Title: Rhodotorula toruloides Acetolactate synthase small subunit (RHTO_03988)

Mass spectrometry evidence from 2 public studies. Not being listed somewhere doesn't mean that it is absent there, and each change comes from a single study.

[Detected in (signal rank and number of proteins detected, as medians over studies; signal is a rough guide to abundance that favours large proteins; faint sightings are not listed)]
- cultured cells | rank 390 of 3000 (2 studies, 360 to 410)

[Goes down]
- Rhodotorula toruloides CBS 14 cells grown in batch bioreactor cultures under nitrogen limitation | xylose vs glucose as sole carbon source | 1.9-fold (n=3)
- Rhodotorula toruloides cells grown on xylose in batch bioreactors | 120 h stationary phase vs 48 h exponential phase | 2.3-fold (n=3)
- Rhodotorula toruloides cells grown on xylose in batch bioreactors | 168 h late stationary phase vs 48 h exponential phase | 2.1-fold (n=3)